PE P-40:3

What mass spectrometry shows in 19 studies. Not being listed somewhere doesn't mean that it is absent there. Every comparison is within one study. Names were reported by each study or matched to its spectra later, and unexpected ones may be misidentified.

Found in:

blood plasma (Homo sapiens)  6 studies
blood serum (Homo sapiens)  2 studies
Huh-7 Lok cells (Homo sapiens)  2 studies
kidney (Mus musculus)  2 studies
Huh7 cells (Homo sapiens)  1 study
subcutaneous adipose tissue (Homo sapiens)  1 study
visceral adipose tissue (Homo sapiens)  1 study
22Rv1 cells (Homo sapiens)  1 study
umbilical cord blood plasma (Homo sapiens)  1 study
cord blood plasma (Homo sapiens)  1 study
frontal cortex (Homo sapiens)  1 study
blood plasma (Mus musculus)  1 study
retina (Mus musculus)  1 study
sciatic nerve (Mus musculus)  1 study
liver (Mus musculus)  1 study
entorhinal cortex (Mus musculus)  1 study
primary visual cortex (Mus musculus)  1 study
distal colon (Rattus norvegicus)  1 study
colon (Rattus norvegicus)  1 study
intestinal neoplasm (Rattus norvegicus)  1 study

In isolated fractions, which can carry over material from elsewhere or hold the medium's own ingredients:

frontal cortex, extracellular vesicles (Homo sapiens)  1 study

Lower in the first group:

fish oil vs control [colon of rats]: 2-fold (n=3)
fish oil vs no fish oil, both with AOM [colon of rats]: 1.9-fold (n=3)
fish oil vs no fish oil, with tumor [distal colon of rats]: 1.8-fold (n=3)